**Bile acids in cecal contents of Campylobacter jejuni-infected chickens (Gallus gallus)**

Chickens were experimentally infected with Campylobacter jejuni strain DRH212, a bacterium that colonizes the chicken ceca to high levels, usually without causing disease, and is a major source of human foodborne gastroenteritis. Cecal contents were collected after dissection, and a targeted LC-MS/MS panel measured individual bile acids. Bile acids enter the gut as taurine conjugates and are remodeled by resident bacteria, which can affect colonization.

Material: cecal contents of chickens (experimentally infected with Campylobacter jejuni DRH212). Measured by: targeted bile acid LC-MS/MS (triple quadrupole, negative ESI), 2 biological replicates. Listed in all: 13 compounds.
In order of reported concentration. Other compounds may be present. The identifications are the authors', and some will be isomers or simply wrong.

Cholic acid; Deoxycholic acid; Taurocholic acid; Taurochenodeoxycholic acid; Hyocholic acid; Taurolithocholic acid; Omega-muricholic acid; Tauroursodeoxycholic acid; Taurohyodeoxycholic acid; Glycodeoxycholic acid; beta-Muricholic acid; alpha-Muricholic acid: found in 1 of 2; Taurodeoxycholic acid.

Cholic acid and its bacterial 7-dehydroxylation product, deoxycholic acid, are the two most abundant bile acids measured. Taurocholic and taurochenodeoxycholic acids, the main primary conjugates secreted in bird bile, come next.